**Proteome of human extravillous trophoblasts differentiated from trophoblast stem cells [1-277 of 5559]**

Human trophoblast stem cells were differentiated for about eight days into extravillous trophoblasts, the invasive cells that in pregnancy migrate into the uterine wall and remodel its arteries. These cultured cells are the controls of a study on BAP1, a histone H2A deubiquitinase whose level is raised in placentas from early-onset preeclampsia.

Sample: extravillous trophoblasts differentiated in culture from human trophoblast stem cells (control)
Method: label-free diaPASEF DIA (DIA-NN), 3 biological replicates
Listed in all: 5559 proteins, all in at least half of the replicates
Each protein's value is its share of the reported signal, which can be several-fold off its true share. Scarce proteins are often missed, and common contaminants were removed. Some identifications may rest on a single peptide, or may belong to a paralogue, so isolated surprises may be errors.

Keratin, type I cytoskeletal 18 (KRT18/KRT19) [P05783]: 1.4%; POTE ankyrin domain family member F (POTEF/ACTB/ACTA2/…) [A5A3E0]: 1.1%; Actin, cytoplasmic 1 (ACTB/ACTA2/ACTG1/…) [P60709]: 1.1%; Keratin, type II cytoskeletal 8 (KRT8) [P05787]: 0.97%; Histone H2A type 1-B/E (H2AC4/H2AZ1/H2AC11/…) [P04908]: 0.9%; Protein disulfide-isomerase A3 (PDIA3) [P30101]: 0.77%; Elongation factor 1-alpha 1 (EEF1A1/EEF1A2/EEF1A1P5) [P68104]: 0.73%; Annexin A5 (ANXA5) [P08758]: 0.71%; Heat shock 70 kDa protein 1A (HSPA1A/HSPA1B/HSPA8/…) [P0DMV8]: 0.66%.
Annexin A1 (ANXA1) [P04083]: 0.56%; Heat shock protein HSP 90-beta (HSP90AB1/HSP90AB3P) [P08238]: 0.56%; Pyruvate kinase PKM (PKM) [P14618]: 0.55%; Endoplasmic reticulum chaperone BiP (HSPA5) [P11021]: 0.54%; Calreticulin (CALR) [P27797]: 0.52%; Glyceraldehyde-3-phosphate dehydrogenase (GAPDH) [P04406]: 0.52%; Alpha-enolase (ENO1) [P06733]: 0.5%; Peptidyl-prolyl cis-trans isomerase A (PPIA/PPIAL4E/PPIAL4H/…) [P62937]: 0.48%; Ezrin (EZR) [P15311]: 0.47%.
Profilin-1 (PFN1) [P07737]: 0.44%; Peroxiredoxin-1 (PRDX1) [Q06830]: 0.44%; Histone H4 (H4C1) [P62805]: 0.43%; Keratin, type I cytoskeletal 19 (KRT19) [P08727]: 0.43%; L-lactate dehydrogenase B chain (LDHB) [P07195]: 0.42%; Peptidyl-prolyl cis-trans isomerase B (PPIB) [P23284]: 0.4%; 14-3-3 protein zeta/delta (YWHAZ) [P63104]: 0.4%; 14-3-3 protein theta (YWHAQ/YWHAB/SFN/…) [P27348]: 0.38%; GTP-binding nuclear protein Ran (RAN) [P62826]: 0.36%.
Ras-related protein Rab-13 (RAB13/RAB15/RAB8A/…) [P51153]: 0.36%; Glycoprotein hormones alpha chain (CGA) [P01215]: 0.36%; Polyubiquitin-B (UBB/UBC/RPS27A/…) [P0CG47]: 0.36%; Putative annexin A2-like protein (ANXA2P2/ANXA2) [A6NMY6]: 0.34%; Histone H1.4 (H1-4/H1-3/H1-2) [P10412]: 0.33%; Transketolase (TKT) [P29401]: 0.31%; Endoplasmin (HSP90B1/HSP90B2P) [P14625]: 0.31%; Protein S100-A11 (S100A11) [P31949]: 0.3%; Heat shock cognate 71 kDa protein (HSPA8/HSPA2) [P11142]: 0.29%.
Protein disulfide-isomerase (P4HB) [P07237]: 0.29%; Elongation factor 2 (EEF2/EFTUD2) [P13639]: 0.28%; Small ribosomal subunit protein eS8 (RPS8) [P62241]: 0.28%; ATP synthase F(1) complex subunit alpha, mitochondrial (ATP5F1A) [P25705]: 0.28%; Peroxiredoxin-6 (PRDX6) [P30041]: 0.28%; Annexin A2 (ANXA2) [P07355]: 0.28%; Tubulin beta 8B (TUBB8B/TUBB4A/TUBB/…) [A6NNZ2]: 0.27%; ADP/ATP translocase 2 (SLC25A5/SLC25A6) [P05141]: 0.27%; Heat shock protein HSP 90-alpha (HSP90AA1/HSP90AB1/HSP90AB3P/…) [P07900]: 0.27%.
Small ribosomal subunit protein uS13 (RPS18) [P62269]: 0.26%; 10 kDa heat shock protein, mitochondrial (HSPE1) [P61604]: 0.26%; Histone H1.5 (H1-5) [P16401]: 0.26%; Triosephosphate isomerase (TPI1) [P60174]: 0.25%; Large ribosomal subunit protein uL23 (RPL23A) [P62750]: 0.25%; Tubulin alpha-3C chain (TUBA3C/TUBA3D/TUBA1B/…) [P0DPH7]: 0.25%; Tubulin beta chain (TUBB/TUBB4B/TUBB2A/…) [P07437]: 0.25%; Fructose-bisphosphate aldolase A (ALDOA) [P04075]: 0.25%; Choriogonadotropin subunit beta 3 (CGB3/CGB7/CGB1/…) [P0DN86]: 0.25%.
Small ribosomal subunit protein uS4 (RPS9) [P46781]: 0.24%; Aldo-keto reductase family 1 member B15 (AKR1B15/AKR1B1) [C9JRZ8]: 0.23%; Neuroblast differentiation-associated protein AHNAK (AHNAK) [Q09666]: 0.23%; Protein S100-P (S100P) [P25815]: 0.23%; Transaldolase (TALDO1) [P37837]: 0.22%; 60 kDa heat shock protein, mitochondrial (HSPD1) [P10809]: 0.21%; Small ribosomal subunit protein eS25 (RPS25) [P62851]: 0.21%; Histone H3.1 (H3C1/H3-3A/H3-4/…) [P68431]: 0.21%; Glutathione S-transferase P (GSTP1) [P09211]: 0.2%.
Filamin-B (FLNB) [O75369]: 0.2%; Elongation factor 1-gamma (EEF1G) [P26641]: 0.2%; Amino acid transporter heavy chain SLC3A2 (SLC3A2) [P08195]: 0.2%; Protein S100-A6 (S100A6) [P06703]: 0.2%; Alpha-actinin-4 (ACTN4/ACTN1/ACTN2/…) [O43707]: 0.2%; ADP-ribosylation factor 4 (ARF4/ARF3/ARF1/…) [P18085]: 0.19%; Ras-related protein Rab-11A (RAB11A/RAB11B) [P62491]: 0.19%; Aldo-keto reductase family 1 member B1 (AKR1B1) [P15121]: 0.19%; ATP synthase F(1) complex subunit beta, mitochondrial (ATP5F1B) [P06576]: 0.19%.
Transitional endoplasmic reticulum ATPase (VCP) [P55072]: 0.19%; Eukaryotic initiation factor 4A-I (EIF4A1/EIF4A2) [P60842]: 0.18%; L-lactate dehydrogenase A chain (LDHA) [P00338]: 0.18%; Cofilin-1 (CFL1/CFL2) [P23528]: 0.18%; Myosin light chain 6B (MYL6B/MYL6) [P14649]: 0.18%; Solute carrier family 2, facilitated glucose transporter member 3 (SLC2A3/SLC2A14) [P11169]: 0.18%; Plastin-2 (LCP1/PLS3/PLS1) [P13796]: 0.18%; Tubulin alpha chain-like 3 (TUBAL3/TUBA3C/TUBA3D/…) [A6NHL2]: 0.18%; Malate dehydrogenase, mitochondrial (MDH2) [P40926]: 0.18%.
Peroxiredoxin-2 (PRDX2/PRDX1) [P32119]: 0.17%; Small ribosomal subunit protein uS11 (RPS14) [P62263]: 0.17%; Myosin-9 (MYH9) [P35579]: 0.17%; Rho-related GTP-binding protein RhoC (RHOC/RHOA) [P08134]: 0.17%; Myosin regulatory light chain 12B (MYL12B/MYL12A/MYL9) [O14950]: 0.17%; Ras-related protein Rab-15 (RAB15) [P59190]: 0.17%; Basigin (BSG) [P35613]: 0.17%; Small ribosomal subunit protein uS5 (RPS2) [P15880]: 0.17%; Isocitrate dehydrogenase [NADP] cytoplasmic (IDH1/IDH2) [O75874]: 0.16%.
Nidogen-1 (NID1/NID2) [P14543]: 0.16%; Small ribosomal subunit protein uS15 (RPS13) [P62277]: 0.16%; Laminin subunit beta-1 (LAMB1) [P07942]: 0.16%; Small ribosomal subunit protein eS7 (RPS7) [P62081]: 0.16%; Filamin-A (FLNA) [P21333]: 0.16%; Phosphatidylethanolamine-binding protein 1 (PEBP1) [P30086]: 0.16%; Serine/arginine-rich splicing factor 3 (SRSF3) [P84103]: 0.16%; Solute carrier family 2, facilitated glucose transporter member 1 (SLC2A1) [P11166]: 0.16%; Transferrin receptor protein 1 (TFRC) [P02786]: 0.15%.
Myosin light polypeptide 6 (MYL6) [P60660]: 0.15%; Tropomyosin alpha-4 chain (TPM4) [P67936]: 0.15%; Ras-related protein Rap-1b (RAP1B/RAP1A) [P61224]: 0.15%; Tropomyosin alpha-3 chain (TPM3/TPM2/TPM1/…) [P06753]: 0.15%; Small ribosomal subunit protein uS3 (RPS3) [P23396]: 0.15%; Small ribosomal subunit protein eS4, X isoform (RPS4X/RPS4Y1/RPS4Y2) [P62701]: 0.15%; Small ribosomal subunit protein uS8 (RPS15A) [P62244]: 0.15%; Peroxiredoxin-5, mitochondrial (PRDX5) [P30044]: 0.15%; Annexin A3 (ANXA3) [P12429]: 0.15%.
Poly(rC)-binding protein 1 (PCBP1) [Q15365]: 0.15%; ADP-ribosylation factor 3 (ARF3/ARF1) [P61204]: 0.15%; Laminin subunit alpha-2 (LAMA2/LAMA1) [P24043]: 0.15%; Small ribosomal subunit protein eS1 (RPS3A) [P61247]: 0.14%; Large ribosomal subunit protein uL15 (RPL27A) [P46776]: 0.14%; Laminin subunit gamma-1 (LAMC1) [P11047]: 0.14%; Large ribosomal subunit protein uL11 (RPL12) [P30050]: 0.14%; Phosphoglycerate kinase 1 (PGK1) [P00558]: 0.14%; Tubulin alpha-1B chain (TUBA1B/TUBA1A/TUBA1C) [P68363]: 0.14%.
Small ribosomal subunit protein uS2 (RPSA/RPSA2) [P08865]: 0.14%; Small ribosomal subunit protein RACK1 (RACK1) [P63244]: 0.14%; Large ribosomal subunit protein uL4 (RPL4) [P36578]: 0.14%; Large ribosomal subunit protein eL6 (RPL6) [Q02878]: 0.14%; Large ribosomal subunit protein eL27 (RPL27) [P61353]: 0.13%; Small ribosomal subunit protein eS6 (RPS6) [P62753]: 0.13%; Large ribosomal subunit protein eL22 (RPL22) [P35268]: 0.13%; Reticulocalbin-1 (RCN1) [Q15293]: 0.13%; Macrophage migration inhibitory factor (MIF) [P14174]: 0.13%.
Large ribosomal subunit protein eL34 (RPL34) [P49207]: 0.13%; Nucleoside diphosphate kinase A (NME1/NME2/NME2P1) [P15531]: 0.13%; 14-3-3 protein beta/alpha (YWHAB/YWHAG) [P31946]: 0.13%; Coactosin-like protein (COTL1) [Q14019]: 0.13%; Large ribosomal subunit protein uL24 (RPL26/RPL26L1) [P61254]: 0.13%; Nucleolin (NCL) [P19338]: 0.13%; Fatty acid-binding protein, brain (FABP7) [O15540]: 0.13%; Surfeit locus protein 4 (SURF4) [O15260]: 0.13%; Large ribosomal subunit protein eL14 (RPL14) [P50914]: 0.13%.
Heat shock protein beta-1 (HSPB1) [P04792]: 0.12%; Stress-70 protein, mitochondrial (HSPA9) [P38646]: 0.12%; Alpha-actinin-1 (ACTN1) [P12814]: 0.12%; Large ribosomal subunit protein eL8 (RPL7A) [P62424]: 0.12%; Histone H2B type 1-K (H2BC12/H2BC12L/H2BC5/…) [O60814]: 0.12%; Staphylococcal nuclease domain-containing protein 1 (SND1) [Q7KZF4]: 0.12%; Large ribosomal subunit protein eL15 (RPL15) [P61313]: 0.12%; Hsp90 co-chaperone Cdc37 (CDC37) [Q16543]: 0.12%; Elongation factor 1-delta (EEF1D) [P29692]: 0.12%.
Large ribosomal subunit protein eL13 (RPL13) [P26373]: 0.11%; Large ribosomal subunit protein uL1 (RPL10A) [P62906]: 0.11%; Eukaryotic translation initiation factor 5A-1 (EIF5A/EIF5A2) [P63241]: 0.11%; Cytochrome c oxidase subunit 4 isoform 1, mitochondrial (COX4I1) [P13073]: 0.11%; Dolichyl-diphosphooligosaccharide--protein glycosyltransferase 48 kDa subunit (DDOST) [P39656]: 0.11%; Prohibitin-2 (PHB2) [Q99623]: 0.11%; Ras GTPase-activating-like protein IQGAP1 (IQGAP1/IQGAP2/IQGAP3) [P46940]: 0.11%; Solute carrier family 25 member 3 (SLC25A3) [Q00325]: 0.11%; Lysosome-associated membrane glycoprotein 1 (LAMP1) [P11279]: 0.11%.
Large ribosomal subunit protein eL31 (RPL31) [P62899]: 0.11%; Poly(rC)-binding protein 3 (PCBP3/PCBP2) [P57721]: 0.11%; Heat shock protein 75 kDa, mitochondrial (TRAP1) [Q12931]: 0.11%; Large ribosomal subunit protein eL18 (RPL18) [Q07020]: 0.11%; 3 beta-hydroxysteroid dehydrogenase/Delta 5-->4-isomerase type 1 (HSD3B1/HSD3B2) [P14060]: 0.11%; Creatine kinase U-type, mitochondrial (CKMT1A) [P12532]: 0.11%; Cytochrome c oxidase subunit 2 (MT-CO2) [P00403]: 0.11%; Large ribosomal subunit protein eL33 (RPL35A) [P18077]: 0.11%; Protein disulfide-isomerase A6 (PDIA6) [Q15084]: 0.11%.
Large ribosomal subunit protein uL3 (RPL3) [P39023]: 0.11%; Dolichyl-diphosphooligosaccharide--protein glycosyltransferase subunit 1 (RPN1) [P04843]: 0.11%; 14-3-3 protein epsilon (YWHAE) [P62258]: 0.11%; Protein transport protein Sec61 subunit beta (SEC61B) [P60468]: 0.11%; Translocon-associated protein subunit alpha (SSR1) [P43307]: 0.11%; Keratin, type II cytoskeletal 7 (KRT7) [P08729]: 0.11%; Large ribosomal subunit protein uL10 (RPLP0/RPLP0P6) [P05388]: 0.11%; Elongation factor Tu, mitochondrial (TUFM) [P49411]: 0.1%; Adenosylhomocysteinase (AHCY) [P23526]: 0.1%.
Large ribosomal subunit protein uL30 (RPL7) [P18124]: 0.1%; Guanine nucleotide-binding protein G(t) subunit alpha-3 (GNAT3/GNAI2/GNAI3/…) [A8MTJ3]: 0.1%; Small ribosomal subunit protein uS10 (RPS20) [P60866]: 0.1%; Tubulin beta-4A chain (TUBB4A/TUBB4B) [P04350]: 0.1%; Endoplasmic reticulum resident protein 29 (ERP29) [P30040]: 0.1%; Transgelin-2 (TAGLN2) [P37802]: 0.1%; Rab GDP dissociation inhibitor alpha (GDI1/GDI2) [P31150]: 0.1%; Heme oxygenase 1 (HMOX1) [P09601]: 0.1%; Calumenin (CALU) [O43852]: 0.1%.
Protein disulfide-isomerase A4 (PDIA4) [P13667]: 0.1%; Aspartate aminotransferase, mitochondrial (GOT2) [P00505]: 0.1%; Stress-induced-phosphoprotein 1 (STIP1) [P31948]: 0.1%; Nucleoside diphosphate kinase B (NME2/NME2P1) [P22392]: 0.1%; Large ribosomal subunit protein uL13 (RPL13A/RPL13AP3) [P40429]: 0.1%; Chloride intracellular channel protein 4 (CLIC4) [Q9Y696]: 0.1%; Peptidyl-prolyl cis-trans isomerase FKBP1A (FKBP1A) [P62942]: 0.1%; Neutral alpha-glucosidase AB (GANAB) [Q14697]: 0.1%; Cholesterol side-chain cleavage enzyme, mitochondrial (CYP11A1) [P05108]: 0.1%.
Ras-related C3 botulinum toxin substrate 2 (RAC2/RAC3/RAC1) [P15153]: 0.099%; Large ribosomal subunit protein eL19 (RPL19) [P84098]: 0.099%; Sodium/potassium-transporting ATPase subunit alpha-1 (ATP1A1/ATP1A3/ATP1A2/…) [P05023]: 0.098%; Integrin beta-1 (ITGB1) [P05556]: 0.098%; Small ribosomal subunit protein uS9 (RPS16) [P62249]: 0.098%; Ras-related protein Rab-7a (RAB7A) [P51149]: 0.098%; Chloride intracellular channel protein 1 (CLIC1) [O00299]: 0.098%; UTP--glucose-1-phosphate uridylyltransferase (UGP2) [Q16851]: 0.096%; Adenylyl cyclase-associated protein 1 (CAP1) [Q01518]: 0.096%.
Nucleophosmin (NPM1) [P06748]: 0.095%; Actin, aortic smooth muscle (ACTA2/ACTG2/ACTC1/…) [P62736]: 0.094%; Tripeptidyl-peptidase 1 (TPP1) [O14773]: 0.094%; Serine/arginine-rich splicing factor 4 (SRSF4/SRSF5/SRSF6) [Q08170]: 0.094%; Parkinson disease protein 7 (PARK7) [Q99497]: 0.094%; Large ribosomal subunit protein uL2 (RPL8) [P62917]: 0.093%; Heat shock-related 70 kDa protein 2 (HSPA2) [P54652]: 0.093%; ADP/ATP translocase 1 (SLC25A4/SLC25A6) [P12235]: 0.093%; Adenylyl cyclase-associated protein 2 (CAP2/CAP1) [P40123]: 0.092%.
Calnexin (CANX) [P27824]: 0.092%; Small ribosomal subunit protein eS27 (RPS27/RPS27L) [P42677]: 0.091%; Large ribosomal subunit protein uL5 (RPL11) [P62913]: 0.09%; WD repeat-containing protein 1 (WDR1) [O75083]: 0.09%; Glucose-6-phosphate isomerase (GPI) [P06744]: 0.088%; Prohibitin 1 (PHB1) [P35232]: 0.088%; Heterogeneous nuclear ribonucleoprotein A1 (HNRNPA1/HNRNPA1L2/HNRNPA1L3) [P09651]: 0.087%; Small ribosomal subunit protein eS12 (RPS12) [P25398]: 0.087%; Rho GDP-dissociation inhibitor 2 (ARHGDIB) [P52566]: 0.086%.
Ubiquitin-conjugating enzyme E2 N (UBE2N/UBE2NL) [P61088]: 0.086%; Prosaposin (PSAP) [P07602]: 0.085%; Small ribosomal subunit protein eS19 (RPS19) [P39019]: 0.085%; Glucosidase 2 subunit beta (PRKCSH) [P14314]: 0.085%; Ras-related protein Rab-5A (RAB5A/RAB5C/RAB5B) [P20339]: 0.084%; Annexin A6 (ANXA6) [P08133]: 0.084%; Serine/arginine-rich splicing factor 2 (SRSF2/SRSF8) [Q01130]: 0.084%; Proteasome subunit alpha type-7 (PSMA7) [O14818]: 0.084%; Ras-related protein Rab-1A (RAB1A/RAB1B/RAB1C) [P62820]: 0.084%.
Malate dehydrogenase, cytoplasmic (MDH1) [P40925]: 0.083%; Prelamin-A/C (LMNA) [P02545]: 0.082%; Dolichyl-diphosphooligosaccharide--protein glycosyltransferase subunit 2 (RPN2) [P04844]: 0.082%; Catenin alpha-1 (CTNNA1) [P35221]: 0.081%; Synaptic vesicle membrane protein VAT-1 homolog (VAT1) [Q99536]: 0.081%; T-complex protein 1 subunit theta (CCT8) [P50990]: 0.081%; Ras-related protein Rab-25 (RAB25/RAB11A/RAB11B) [P57735]: 0.081%; Small ribosomal subunit protein uS17 (RPS11) [P62280]: 0.081%; Inositol-3-phosphate synthase 1 (ISYNA1) [Q9NPH2]: 0.081%.
Large ribosomal subunit protein uL16 (RPL10) [P27635]: 0.08%; Clathrin heavy chain 1 (CLTC) [Q00610]: 0.08%; Heterogeneous nuclear ribonucleoprotein K (HNRNPK) [P61978]: 0.079%; Tropomyosin alpha-1 chain (TPM1) [P09493]: 0.079%; Protein transport protein Sec61 subunit alpha isoform 1 (SEC61A1/SEC61A2) [P61619]: 0.079%; Aldo-keto reductase family 1 member A1 (AKR1A1) [P14550]: 0.079%; Cathepsin B (CTSB) [P07858]: 0.079%; Tubulin beta-3 chain (TUBB3/TUBB6) [Q13509]: 0.078%; Junctional adhesion molecule A (F11R) [Q9Y624]: 0.078%.
Splicing factor, proline- and glutamine-rich (SFPQ/NONO) [P23246]: 0.078%; Bifunctional purine biosynthesis protein ATIC (ATIC) [P31939]: 0.078%; Heterogeneous nuclear ribonucleoprotein U (HNRNPU) [Q00839]: 0.078%; HLA class I histocompatibility antigen, B alpha chain (HLA-B/HLA-H/HLA-A/…) [P01889]: 0.077%; Guanine nucleotide-binding protein G(I)/G(S)/G(T) subunit beta-3 (GNB3/GNB1/GNB2/…) [P16520]: 0.077%; Small ribosomal subunit protein uS7 (RPS5) [P46782]: 0.077%; Transgelin (TAGLN) [Q01995]: 0.077%; B-cell receptor-associated protein 31 (BCAP31) [P51572]: 0.077%; ATP synthase peripheral stalk subunit OSCP, mitochondrial (ATP5PO) [P48047]: 0.076%.
Elongation factor 1-beta (EEF1B2) [P24534]: 0.075%; Vinculin (VCL) [P18206]: 0.075%; Transmembrane emp24 domain-containing protein 9 (TMED9) [Q9BVK6]: 0.075%; Dolichyl-diphosphooligosaccharide--protein glycosyltransferase subunit DAD1 (DAD1) [P61803]: 0.075%; Large neutral amino acids transporter small subunit 1 (SLC7A5/SLC7A6/SLC7A7) [Q01650]: 0.075%; Junction plakoglobin (JUP) [P14923]: 0.075%; Small ribosomal subunit protein eS21 (RPS21) [P63220]: 0.074%; UV excision repair protein RAD23 homolog B (RAD23B) [P54727]: 0.074%; Laminin subunit beta-4 (LAMB4) [A4D0S4]: 0.074%.
17-beta-hydroxysteroid dehydrogenase type 1 (HSD17B1) [P14061]: 0.074%; Fatty acid synthase (FASN) [P49327]: 0.074%; PRA1 family protein 3 (ARL6IP5) [O75915]: 0.073%; Large ribosomal subunit protein eL29 (RPL29) [P47914]: 0.073%; Destrin (DSTN) [P60981]: 0.073%; Heterogeneous nuclear ribonucleoprotein M (HNRNPM) [P52272]: 0.073%; Citrate synthase, mitochondrial (CS) [O75390]: 0.073%; Protein SETSIP (SETSIP/SET) [P0DME0]: 0.072%; ATP-citrate synthase (ACLY) [P53396]: 0.072%.
Large ribosomal subunit protein uL29 (RPL35) [P42766]: 0.072%; Histone-binding protein RBBP4 (RBBP4/RBBP7) [Q09028]: 0.072%; 14-3-3 protein eta (YWHAH) [Q04917]: 0.071%; Ubiquitin-conjugating enzyme E2 D3 (UBE2D3/UBE2D2) [P61077]: 0.07%; Tropomyosin beta chain (TPM2/TPM1) [P07951]: 0.07%; Small COPII coat GTPase SAR1A (SAR1A/SAR1B) [Q9NR31]: 0.07%; Large ribosomal subunit protein eL30 (RPL30) [P62888]: 0.07%.

Endoplasmic reticulum chaperones such as PDIA3, BiP and calreticulin rank high, consistent with cells that secrete much protein and matrix-remodelling enzymes. The glycoprotein hormone alpha chain is also abundant, so some cells in the culture may have taken a hormone-producing syncytial fate. The three replicates are cultures from one cell line, so all derive from a single embryo.